## Excreted metabolites of a Salmonella Typhimurium ridA mutant versus wild type in minimal medium

RidA deaminates 2-aminoacrylate and related enamines formed by the dehydratase IlvA. Mutants lacking RidA suffer damage to pyridoxal 5'-phosphate enzymes, especially serine hydroxymethyltransferase, and grow poorly in minimal medium. Spent medium from a ridA null mutant and wild-type Salmonella Typhimurium LT2, each grown 16 h in minimal medium, was compared by proton NMR.

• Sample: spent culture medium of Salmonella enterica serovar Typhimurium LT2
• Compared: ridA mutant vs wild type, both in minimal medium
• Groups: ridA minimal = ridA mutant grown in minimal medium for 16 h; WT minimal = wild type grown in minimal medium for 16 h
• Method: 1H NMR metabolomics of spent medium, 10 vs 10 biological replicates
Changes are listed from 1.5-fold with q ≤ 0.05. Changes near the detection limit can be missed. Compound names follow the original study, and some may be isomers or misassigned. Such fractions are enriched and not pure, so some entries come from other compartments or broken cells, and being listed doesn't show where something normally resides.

Of 9 compounds compared, 3 were higher and 3 lower in “ridA minimal” than in “WT minimal”.

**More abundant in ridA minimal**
• Valine [5-fold]
• 2-Isopropylmalic acid [2.4-fold]
• Lactic acid [2.2-fold]

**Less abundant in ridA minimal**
• 2-Aminobutyric acid [40-fold]
• Uracil [3.1-fold]
• Formic acid [2.8-fold]

The mutant releases more valine and 2-isopropylmalate, both from branched-chain amino acid synthesis, as well as more lactate, but less uracil and formate. The very large drop in 2-aminobutyrate comes from values near the detection limit, so its size is uncertain. These differences largely vanish when the mutant is grown with isoleucine.